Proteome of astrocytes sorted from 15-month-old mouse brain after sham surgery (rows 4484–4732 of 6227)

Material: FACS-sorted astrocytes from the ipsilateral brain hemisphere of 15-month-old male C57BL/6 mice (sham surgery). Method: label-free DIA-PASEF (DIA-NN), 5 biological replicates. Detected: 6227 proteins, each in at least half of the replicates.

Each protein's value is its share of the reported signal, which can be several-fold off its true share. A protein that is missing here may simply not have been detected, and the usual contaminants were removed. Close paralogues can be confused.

4484. Luc7l, Putative RNA-binding protein Luc7-like 1 [Q9CYI4]; 16 ppm
4485. Pnpla6, Patatin-like phospholipase domain-containing protein 6 [Q3TRM4]; 16 ppm
4486. Mvp, Major vault protein [Q9EQK5]; 16 ppm
4487. Ap1s1, AP-1 complex subunit sigma-1A [P61967]; 16 ppm
4488. Chmp6, Charged multivesicular body protein 6 [P0C0A3]; 16 ppm
4489. Galnt2, Polypeptide N-acetylgalactosaminyltransferase 2 [Q6PB93]; 16 ppm
4490. Hapln4, Hyaluronan and proteoglycan link protein 4 [Q80WM4]; 16 ppm
4491. Tmem33, Transmembrane protein 33 [Q9CR67]; 16 ppm
4492. Xab2, Pre-mRNA-splicing factor SYF1 [Q9DCD2]; 16 ppm
4493. Scn1b, Sodium channel regulatory subunit beta-1 [P97952]; 16 ppm
4494. Slc23a2, Solute carrier family 23 member 2 [Q9EPR4]; 16 ppm
4495. Meak7, MTOR-associated protein MEAK7 [Q8K0P3]; 16 ppm
4496. Coil, Coilin [Q5SU73]; 16 ppm
4497. Fbxo4, F-box only protein 4 [Q8CHQ0]; 16 ppm
4498. Ext2, Exostosin-2 [P70428]; 16 ppm
4499. Hexim1, Protein HEXIM1 [Q8R409]; 16 ppm
4500. Slc25a15, Mitochondrial ornithine transporter 1 [Q9WVD5]; 16 ppm
4501. Zfyve1, Zinc finger FYVE domain-containing protein 1 [Q810J8]; 16 ppm
4502. Arhgdib, Rho GDP-dissociation inhibitor 2 [Q61599]; 16 ppm
4503. Rab9b, Ras-related protein Rab-9B [Q8BHH2]; 16 ppm
4504. Eef2k, Eukaryotic elongation factor 2 kinase [O08796]; 16 ppm
4505. Itih3, Inter-alpha-trypsin inhibitor heavy chain H3 [Q61704]; 16 ppm
4506. Prkab1, 5'-AMP-activated protein kinase subunit beta-1 [Q9R078]; 15 ppm
4507. Aven, Cell death regulator Aven [Q9D9K3]; 15 ppm
4508. Szrd1, SUZ RNA-binding domain-containing [Q6NXN1]; 15 ppm
4509. Dab2, Disabled homolog 2 [P98078]; 15 ppm
4510. Prex2, Phosphatidylinositol 3,4,5-trisphosphate-dependent Rac exchanger 2 protein [Q3LAC4]; 15 ppm
4511. Kct2, Keratinocyte-associated transmembrane protein 2 [Q8K201]; 15 ppm
4512. Tapbpl, Tapasin-related protein [Q8VD31]; 15 ppm
4513. Tia1, Cytotoxic granule associated RNA binding protein TIA1 [P52912]; 15 ppm
4514. Msl3, MSL complex subunit 3 [Q9WVG9]; 15 ppm
4515. Ccdc85c, Coiled-coil domain-containing protein 85C [E9Q6B2]; 15 ppm
4516. Arl14ep, ARL14 effector protein [Q8BIX3]; 15 ppm
4517. Numb, Protein numb homolog [Q9QZS3]; 15 ppm
4518. Med29, Mediator of RNA polymerase II transcription subunit 29 [Q9DB91]; 15 ppm
4519. Polr2m, DNA-directed RNA polymerase II subunit GRINL1A [Q6P6I6]; 15 ppm
4520. Cfap251, Cilia- and flagella-associated protein 251 [E9Q743]; 15 ppm
4521. Agfg2, Arf-GAP domain and FG repeat-containing protein 2 [Q80WC7]; 15 ppm
4522. Daxx, Death domain-associated protein 6 [O35613]; 15 ppm
4523. Ss18, Protein SSXT [Q62280]; 15 ppm
4524. Ngly1, Peptide-N(4)-(N-acetyl-beta-glucosaminyl)asparagine amidase [Q9JI78]; 15 ppm
4525. Abhd14a, Protein ABHD14A [E9PW22]; 15 ppm
4526. Tmem38b, Trimeric intracellular cation channel type B [Q9DAV9]; 15 ppm
4527. Asdurf, Asnsd1 upstream reading frame [A0A494BB10]; 15 ppm
4528. Rasip1, Ras-interacting protein 1 [Q3U0S6]; 15 ppm
4529. Gstt2, Glutathione S-transferase theta-2 [Q61133]; 15 ppm
4530. Cnot7, CCR4-NOT transcription complex subunit 7 [Q60809]; 15 ppm
4531. Ebna1bp2, Probable rRNA-processing protein EBP2 [Q9D903]; 15 ppm
4532. Ppp2r5b, Serine/threonine-protein phosphatase 2A 56 kDa regulatory subunit beta isoform [Q6PD28]; 15 ppm
4533. Virma, Protein virilizer homolog [A2AIV2]; 15 ppm
4534. Mapk10, Mitogen-activated protein kinase 10 [Q61831]; 15 ppm
4535. Tmem135, Transmembrane protein 135 [Q9CYV5]; 15 ppm
4536. Cep120, Centrosomal protein of 120 kDa [Q7TSG1]; 15 ppm
4537. Nsd3, Histone-lysine N-methyltransferase NSD3 [Q6P2L6]; 15 ppm
4538. Galnt7, N-acetylgalactosaminyltransferase 7 [Q80VA0]; 15 ppm
4539. Ak8, Adenylate kinase 8 [Q32M07]; 15 ppm
4540. Ivns1abp, Influenza virus NS1A-binding protein homolog [Q920Q8]; 15 ppm
4541. Tinagl1, Tubulointerstitial nephritis antigen-like [Q99JR5]; 15 ppm
4542. Naa15, N-alpha-acetyltransferase 15, NatA auxiliary subunit [Q80UM3]; 15 ppm
4543. Crygn, Gamma-crystallin N [Q8VHL5]; 15 ppm
4544. Arfip2, Arfaptin-2 [Q8K221]; 15 ppm
4545. Ankrd13a, Ankyrin repeat domain-containing protein 13A [Q80UP5]; 15 ppm
4546. Mrgbp, MRG/MORF4L-binding protein [Q9DAT2]; 15 ppm
4547. Wdr44, WD repeat-containing protein 44 [Q6NVE8]; 15 ppm
4548. Zyg11b, Protein zyg-11 homolog B [Q3UFS0]; 15 ppm
4549. Cdk13, Cyclin-dependent kinase 13 [Q69ZA1]; 15 ppm
4550. Irs2, Insulin receptor substrate 2 [P81122]; 15 ppm
4551. Faim, Fas apoptotic inhibitory molecule 1 [Q9WUD8]; 15 ppm
4552. Med17, Mediator of RNA polymerase II transcription subunit 17 [Q8VCD5]; 15 ppm
4553. Bloc1s4, Biogenesis of lysosome-related organelles complex 1 subunit 4 [Q8VED2]; 15 ppm
4554. Dennd5a, DENN domain-containing protein 5A [Q6PAL8]; 15 ppm
4555. Ift57, Intraflagellar transport protein 57 homolog [Q8BXG3]; 15 ppm
4556. Glmp, Glycosylated lysosomal membrane protein [Q9JHJ3]; 15 ppm
4557. Rcan1, Calcipressin-1 [Q9JHG6]; 15 ppm
4558. Brd7, Bromodomain-containing protein 7 [O88665]; 15 ppm
4559. Gpaa1, GPI-anchor transamidase component GPAA1 [Q9WTK3]; 15 ppm
4560. Slc32a1, Vesicular inhibitory amino acid transporter [O35633]; 15 ppm
4561. Stk25, Serine/threonine-protein kinase 25 [Q9Z2W1]; 15 ppm
4562. Hpcal4, Hippocalcin-like protein 4 [Q8BGZ1]; 15 ppm
4563. Antkmt, Adenine nucleotide translocase lysine N-methyltransferase [Q501J2]; 15 ppm
4564. Bmp2k, BMP-2-inducible protein kinase [Q91Z96]; 15 ppm
4565. Specc1l, Cytospin-A [Q2KN98]; 15 ppm
4566. Man1c1, alpha-1,2-Mannosidase [Q6NXK9]; 15 ppm
4567. Tmem67, Meckelin [Q8BR76]; 15 ppm
4568. Prkce, Protein kinase C epsilon type [P16054]; 15 ppm
4569. Clstn3, Calsyntenin-3 [Q99JH7]; 15 ppm
4570. Prnp, Major prion protein [P04925]; 15 ppm
4571. Hdac4, Histone deacetylase 4 [Q6NZM9]; 15 ppm
4572. Vps50, Syndetin [Q8CI71]; 15 ppm
4573. Med24, Mediator of RNA polymerase II transcription subunit 24 [Q99K74]; 15 ppm
4574. Armt1, Damage-control phosphatase ARMT1 [A6H630]; 15 ppm
4575. Prkcd, Protein kinase C delta type [P28867]; 15 ppm
4576. Cdr2l, Cerebellar degeneration-related protein 2-like [A2A6T1]; 15 ppm
4577. Csgalnact1, Chondroitin sulfate N-acetylgalactosaminyltransferase 1 [Q8BJQ9]; 15 ppm
4578. Bcar3, Breast cancer anti-estrogen resistance protein 3 homolog [Q9QZK2]; 15 ppm
4579. Emsy, BRCA2-interacting transcriptional repressor EMSY [Q8BMB0]; 15 ppm
4580. Mfap3l, Microfibrillar-associated protein 3-like [Q9D3X9]; 15 ppm
4581. Rps6ka2, Ribosomal protein S6 kinase alpha-2 [Q9WUT3]; 15 ppm
4582. Tank, TRAF family member-associated NF-kappa-B activator [P70347]; 15 ppm
4583. Sppl2a, Signal peptide peptidase-like 2A [Q9JJF9]; 15 ppm
4584. Xrcc4, DNA repair protein XRCC4 [Q924T3]; 15 ppm
4585. Spock2, Testican-2 [Q9ER58]; 15 ppm
4586. Atxn1, Ataxin-1 [P54254]; 15 ppm
4587. Coq8b, Atypical kinase COQ8B, mitochondrial [Q566J8]; 15 ppm
4588. Yju2, Splicing factor YJU2 [Q9D6J3]; 15 ppm
4589. Ttpa, Alpha-tocopherol transfer protein [Q8BWP5]; 15 ppm
4590. Ppfibp2, Liprin-beta-2 [O35711]; 15 ppm
4591. Nop2, 28S rRNA (cytosine-C(5))-methyltransferase [Q922K7]; 15 ppm
4592. Mad2l1bp, MAD2L1-binding protein [Q9DCX1]; 15 ppm
4593. Gsdma, Gasdermin-A [Q9EST1]; 15 ppm
4594. Kmt2c, Histone-lysine N-methyltransferase 2C [Q8BRH4]; 15 ppm
4595. Dhx8, ATP-dependent RNA helicase DHX8 [A2A4P0]; 15 ppm
4596. Necab2, N-terminal EF-hand calcium-binding protein 2 [Q91ZP9]; 15 ppm
4597. Zfp37, Zinc finger protein 37 [P17141]; 15 ppm
4598. Sclt1, Sodium channel and clathrin linker 1 [G5E861]; 15 ppm
4599. Polr3b, DNA-directed RNA polymerase III subunit RPC2 [P59470]; 15 ppm
4600. Edem3, ER degradation-enhancing alpha-mannosidase-like protein 3 [Q2HXL6]; 15 ppm
4601. Mns1, Meiosis-specific nuclear structural protein 1 [Q61884]; 15 ppm
4602. Mon2, Protein MON2 homolog [Q80TL7]; 15 ppm
4603. Gsk3a, Glycogen synthase kinase-3 alpha [Q2NL51]; 15 ppm
4604. Kif3a, Kinesin-like protein KIF3A [P28741]; 15 ppm
4605. Steap3, Metalloreductase STEAP3 [Q8CI59]; 15 ppm
4606. Pias2, E3 SUMO-protein ligase PIAS2 [Q8C5D8]; 15 ppm
4607. Itpr3, Inositol 1,4,5-trisphosphate-gated calcium channel ITPR3 [P70227]; 15 ppm
4608. Ccdc25, Coiled-coil domain-containing protein 25 [Q78PG9]; 15 ppm
4609. Rab34, Ras-related protein Rab-34 [Q64008]; 15 ppm
4610. Tifa, TRAF-interacting protein with FHA domain-containing protein A [Q793I8]; 15 ppm
4611. Med23, Mediator of RNA polymerase II transcription subunit 23 [Q80YQ2]; 15 ppm
4612. Mtrf1l, Peptide chain release factor 1-like, mitochondrial [Q8BJU9]; 15 ppm
4613. Nr2e1, Nuclear receptor subfamily 2 group E member 1 [Q64104]; 15 ppm
4614. Ciao1, Probable cytosolic iron-sulfur protein assembly protein CIAO1 [Q99KN2]; 15 ppm
4615. Ilvbl, 2-hydroxyacyl-CoA lyase 2 [Q8BU33]; 15 ppm
4616. Med13, Mediator of RNA polymerase II transcription subunit 13 [Q5SWW4]; 15 ppm
4617. Tmem209, Transmembrane protein 209 [Q8BRG8]; 15 ppm
4618. Aarsd1, Alanyl-tRNA editing protein Aarsd1 [Q3THG9]; 15 ppm
4619. Mrps31, Small ribosomal subunit protein mS31 [Q61733]; 15 ppm
4620. Zmynd11, Zinc finger MYND domain-containing protein 11 [Q8R5C8]; 15 ppm
4621. Pdgfrb, Platelet-derived growth factor receptor beta [P05622]; 15 ppm
4622. Ago1, Protein argonaute-1 [Q8CJG1]; 15 ppm
4623. Bltp2, Bridge-like lipid transfer protein family member 2 [Q5SYL3]; 15 ppm
4624. Ptprf, Receptor-type tyrosine-protein phosphatase F [A2A8L5]; 15 ppm
4625. Pdf, Peptide deformylase, mitochondrial [S4R2K0]; 15 ppm
4626. Pter, N-acetyltaurine hydrolase [Q60866]; 15 ppm
4627. Gtf3c2, General transcription factor 3C polypeptide 2 [Q8BL74]; 15 ppm
4628. Ago3, Protein argonaute-3 [Q8CJF9]; 15 ppm
4629. Fer1l4, Fer-1-like protein 4 [A3KGK3]; 15 ppm
4630. Otulin, Ubiquitin thioesterase otulin [Q3UCV8]; 15 ppm
4631. Sec23b, Protein transport protein Sec23B [Q9D662]; 15 ppm
4632. Bbs1, BBSome complex member BBS1 [Q3V3N7]; 15 ppm
4633. Lrrc8c, Volume-regulated anion channel subunit LRRC8C [Q8R502]; 15 ppm
4634. Mtpap, Poly(A) RNA polymerase, mitochondrial [Q9D0D3]; 15 ppm
4635. Oaf, Out at first protein homolog [Q8QZR4]; 15 ppm
4636. B4galt4, Beta-1,4-galactosyltransferase 4 [Q9JJ04]; 15 ppm
4637. Penk, Proenkephalin-A [P22005]; 15 ppm
4638. Csnk1a1, Casein kinase I isoform alpha [Q8BK63]; 15 ppm
4639. Tbc1d23, TBC1 domain family member 23 [Q8K0F1]; 15 ppm
4640. Irak2, Interleukin-1 receptor-associated kinase-like 2 [Q8CFA1]; 15 ppm
4641. Cab39l, Calcium-binding protein 39-like [Q9DB16]; 15 ppm
4642. Lurap1, Leucine rich adaptor protein 1 [Q9D6I9]; 15 ppm
4643. Tp53bp2, Apoptosis-stimulating of p53 protein 2 [Q8CG79]; 15 ppm
4644. Ears2, Nondiscriminating glutamyl-tRNA synthetase EARS2, mitochondrial [Q9CXJ1]; 15 ppm
4645. Kctd12b, Potassium channel tetramerisation domain containing 12b [Q8C7J6]; 14 ppm
4646. Mmaa, Methylmalonic aciduria type A homolog, mitochondrial [Q8C7H1]; 14 ppm
4647. Pin4, Peptidyl-prolyl cis-trans isomerase NIMA-interacting 4 [Q9CWW6]; 14 ppm
4648. Atg16l1, Autophagy-related protein 16-1 [Q8C0J2]; 14 ppm
4649. Zkscan3, Zinc finger protein with KRAB and SCAN domains 3 [Q91VW9]; 14 ppm
4650. Dis3, Exosome complex exonuclease RRP44 [Q9CSH3]; 14 ppm
4651. Tbcc, Tubulin-specific chaperone C [Q8VCN9]; 14 ppm
4652. Agpat4, 1-acyl-sn-glycerol-3-phosphate acyltransferase delta [Q8K4X7]; 14 ppm
4653. Nsmce1, Non-structural maintenance of chromosomes element 1 homolog [Q9D720]; 14 ppm
4654. Rhbdd2, Rhomboid domain-containing protein 2 [Q8VEK2]; 14 ppm
4655. Tle5, TLE family member 5 [P63002]; 14 ppm
4656. Tulp3, Tubby-related protein 3 [O88413]; 14 ppm
4657. Tnpo2, Transportin-2 [Q99LG2]; 14 ppm
4658. Usp46, Ubiquitin carboxyl-terminal hydrolase 46 [P62069]; 14 ppm
4659. Txlna, Alpha-taxilin [Q6PAM1]; 14 ppm
4660. Tmem222, Transmembrane protein 222 [Q8BVA2]; 14 ppm
4661. P2rx7, P2X purinoceptor 7 [Q9Z1M0]; 14 ppm
4662. Itih5, Inter-alpha-trypsin inhibitor heavy chain H5 [Q8BJD1]; 14 ppm
4663. Dnah2, Dynein axonemal heavy chain 2 [P0C6F1]; 14 ppm
4664. Mprip, Myosin phosphatase Rho-interacting protein [P97434]; 14 ppm
4665. Zfx, Zinc finger X-chromosomal protein [P17012]; 14 ppm
4666. Tbc1d22a, TBC1 domain family member 22A [Q8R5A6]; 14 ppm
4667. Dok7, Protein Dok-7 [Q18PE0]; 14 ppm
4668. Slain2, SLAIN motif-containing protein 2 [Q8CI08]; 14 ppm
4669. Osbpl11, Oxysterol-binding protein-related protein 11 [Q8CI95]; 14 ppm
4670. Tm9sf1, Transmembrane 9 superfamily member 1 [Q9DBU0]; 14 ppm
4671. Nub1, NEDD8 ultimate buster 1 [P54729]; 14 ppm
4672. Nup188, Nucleoporin NUP188 [Q6ZQH8]; 14 ppm
4673. Tsc2, Tuberin [Q61037]; 14 ppm
4674. Capn5, Calpain-5 [O08688]; 14 ppm
4675. Sptbn2, Spectrin beta chain [Q68FG2]; 14 ppm
4676. Lrch3, DISP complex protein LRCH3 [Q8BVU0]; 14 ppm
4677. Lgi1, Leucine-rich glioma-inactivated protein 1 [Q9JIA1]; 14 ppm
4678. Tada1, Transcriptional adapter 1 [Q99LM9]; 14 ppm
4679. Pla2g15, Lysosomal phospholipase A and acyltransferase [Q8VEB4]; 14 ppm
4680. Icoslg, ICOS ligand [Q9JHJ8]; 14 ppm
4681. Mcrip2, MAPK regulated corepressor interacting protein 2 [Q9CQB2]; 14 ppm
4682. Igtp, Immunity-related GTPase family M protein 3 [Q9DCE9]; 14 ppm
4683. Abcf2, ATP-binding cassette sub-family F member 2 [Q99LE6]; 14 ppm
4684. Itpr1, Inositol 1,4,5-trisphosphate-gated calcium channel ITPR1 [P11881]; 14 ppm
4685. Trim32, E3 ubiquitin-protein ligase TRIM32 [Q8CH72]; 14 ppm
4686. Ppp1r9a, Protein phosphatase 1, regulatory subunit 9A [H3BJD0]; 14 ppm
4687. Gbp9, Guanylate-binding protein 9 [Q8BTS3]; 14 ppm
4688. Ss18l1, Calcium-responsive transactivator [Q8BW22]; 14 ppm
4689. Clip4, CAP-Gly domain-containing linker protein 4 [Q8CI96]; 14 ppm
4690. Anapc16, Anaphase-promoting complex subunit 16 [Q9CPV2]; 14 ppm
4691. Retreg2, Reticulophagy regulator 2 [Q6NS82]; 14 ppm
4692. Sin3b, Paired amphipathic helix protein Sin3b [Q62141]; 14 ppm
4693. Skic2, Superkiller complex protein 2 [Q6NZR5]; 14 ppm
4694. Dao, D-amino-acid oxidase [P18894]; 14 ppm
4695. Snapin, SNARE-associated protein Snapin [Q9Z266]; 14 ppm
4696. Faf1, FAS-associated factor 1 [P54731]; 14 ppm
4697. Nat14, Probable N-acetyltransferase 14 [Q8BVG8]; 14 ppm
4698. Pars2, Probable proline--tRNA ligase, mitochondrial [Q8CFI5]; 14 ppm
4699. Nkiras2, NF-kappa-B inhibitor-interacting Ras-like protein 2 [Q9CR56]; 14 ppm
4700. Micall1, MICAL-like protein 1 [Q8BGT6]; 14 ppm
4701. Smarcd3, SWI/SNF-related matrix-associated actin-dependent regulator of chromatin subfamily D member 3 [Q6P9Z1]; 14 ppm
4702. Pafah1b3, Platelet-activating factor acetylhydrolase IB subunit alpha1 [Q61205]; 14 ppm
4703. Ncoa6, Nuclear receptor coactivator 6 [Q9JL19]; 14 ppm
4704. Gpcpd1, Glycerophosphocholine phosphodiesterase GPCPD1 [Q8C0L9]; 14 ppm
4705. Fam114a2, Protein FAM114A2 [Q8VE88]; 14 ppm
4706. Plekhm2, Pleckstrin homology domain-containing family M member 2 [Q80TQ5]; 14 ppm
4707. Sfn, 14-3-3 protein sigma [O70456]; 14 ppm
4708. Mtcl2, Microtubule cross-linking factor 2 [E1U8D0]; 14 ppm
4709. Casp3, Caspase-3 [P70677]; 14 ppm
4710. Cldnd1, Claudin domain-containing protein 1 [Q9CQX5]; 14 ppm
4711. Ptprm, Receptor-type tyrosine-protein phosphatase mu [P28828]; 14 ppm
4712. Rsph3a/Rsph3b, Radial spoke head protein 3 homolog A [Q3UFY4]; 14 ppm
4713. Cog4, Conserved oligomeric Golgi complex subunit 4 [Q8R1U1]; 14 ppm
4714. Chkb, Choline/ethanolamine kinase [O55229]; 14 ppm
4715. Gramd4, GRAM domain-containing protein 4 [Q8CB44]; 14 ppm
4716. Gnb4, Guanine nucleotide-binding protein subunit beta-4 [P29387]; 14 ppm
4717. Prepl, Prolyl endopeptidase-like [Q8C167]; 14 ppm
4718. Phkg2, Phosphorylase b kinase gamma catalytic chain, liver/testis isoform [Q9DB30]; 14 ppm
4719. Camsap2, Calmodulin-regulated spectrin-associated protein 2 [Q8C1B1]; 14 ppm
4720. Rbbp6, E3 ubiquitin-protein ligase RBBP6 [P97868]; 14 ppm
4721. Gbp7, Guanylate-binding protein 7 [Q91Z40]; 14 ppm
4722. Cog2, Conserved oligomeric Golgi complex subunit 2 [Q921L5]; 14 ppm
4723. Vamp7, Vesicle-associated membrane protein 7 [P70280]; 14 ppm
4724. Dnajc13, DnaJ heat shock protein family (Hsp40) member C13 [D4AFX7]; 14 ppm
4725. Ctps2, CTP synthase 2 [P70303]; 14 ppm
4726. Tox4, TOX high mobility group box family member 4 [Q8BU11]; 14 ppm
4727. Exd2, Exonuclease 3'-5' domain-containing protein 2 [Q8VEG4]; 14 ppm
4728. Vmac, Vimentin-type intermediate filament-associated coiled-coil protein [Q8BP01]; 14 ppm
4729. Dnah9, Dynein, axonemal, heavy chain 9 [B1AR51]; 14 ppm
4730. Ggt7, Glutathione hydrolase 7 [Q99JP7]; 14 ppm
4731. Cog6, Conserved oligomeric Golgi complex subunit 6 [Q8R3I3]; 14 ppm
4732. Ppm1l, Protein phosphatase 1L [Q8BHN0]; 14 ppm